# cct6a – Chaperonin containing TCP1 subunit 6A, Xenopus tropicalis

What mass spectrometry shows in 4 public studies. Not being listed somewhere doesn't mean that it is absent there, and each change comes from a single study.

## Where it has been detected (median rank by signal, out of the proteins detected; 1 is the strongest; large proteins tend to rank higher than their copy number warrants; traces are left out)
* embryo | rank 67 of 1900 (1 study)
* toe tip | rank 290 of 2300 (1 study)
* toe tip with claw | rank 330 of 2100 (1 study)
* back skin | rank 450 of 2100 (1 study)

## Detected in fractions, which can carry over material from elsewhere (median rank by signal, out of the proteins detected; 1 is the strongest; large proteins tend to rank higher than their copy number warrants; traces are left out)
* skin, stratum corneum | rank 190 of 1200 (1 study)

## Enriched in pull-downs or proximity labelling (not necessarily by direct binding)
* HA-E2f1 pull-down vs control pull-down, in anti-HA immunoprecipitates from stage 8 Xenopus tropicalis embryos: 2.9× (n=2)